## Nuclear inhibitor of protein phosphatase 1 (PPP1R8) in Bos taurus

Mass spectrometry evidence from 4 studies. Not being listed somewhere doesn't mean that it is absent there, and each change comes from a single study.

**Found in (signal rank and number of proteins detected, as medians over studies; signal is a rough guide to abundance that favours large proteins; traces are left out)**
• MDBK cells (Bos taurus with Caprine alphaherpesvirus 1) [no. 1900 of 3100 (1 study)]
• MDBK cells [no. 1900 of 3100 (1 study)]
• granulosa cells [no. 2200 of 4100 (1 study)]
• anterior pituitary [no. 2200 of 3800 (1 study)]
• myoblasts [no. 2700 of 4800 (1 study)]